## Equus caballus RARRES2 Retinoic acid receptor responder protein 2 [F7C5F1]

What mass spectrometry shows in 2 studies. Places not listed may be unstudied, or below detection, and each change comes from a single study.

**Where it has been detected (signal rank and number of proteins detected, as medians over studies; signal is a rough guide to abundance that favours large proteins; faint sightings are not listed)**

  deep digital flexor tendon: rank 1500 of 3900 (1 study)
  articular cartilage: rank 1300 of 3000 (1 study)
  superficial digital flexor tendon: rank 1700 of 4600 (1 study)

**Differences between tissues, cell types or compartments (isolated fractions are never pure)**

  Equus caballus | deep digital flexor tendon vs common digital extensor tendon | 2.7× higher (n=19)
  Equus caballus | superficial digital flexor tendon vs common digital extensor tendon | 2.3× higher (n=19)